# sdz-8, SKN-1 Dependent Zygotic transcript in Caenorhabditis elegans

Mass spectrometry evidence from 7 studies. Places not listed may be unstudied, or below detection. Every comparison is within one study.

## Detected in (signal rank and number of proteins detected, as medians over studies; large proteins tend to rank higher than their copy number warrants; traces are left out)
* dauer larva: #640 of 3100 (1 study)
* larva: #1800 of 3300 (1 study)
* whole animal: #2400 of 4300 (1 study)
* whole body: #3400 of 5100 (2 studies, 3300 to 3500)
* young adult: #3500 of 5400 (1 study)

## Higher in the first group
* whole L1 larvae of Caenorhabditis elegans lin-52(n771) mutants | UV-B (60 mJ/cm2, 6 h) vs mock treatment | 1.5x (n=5)
* whole adult C. elegans worms | daf-2(e1370) vs wild type, both at day 15 of adulthood | quantified only in daf-2 day 15 (n=4)

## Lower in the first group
* whole daf-2(e1370) mutant Caenorhabditis elegans larvae | L3 larvae (exiting dauer) vs dauer larvae | 13x (n=3)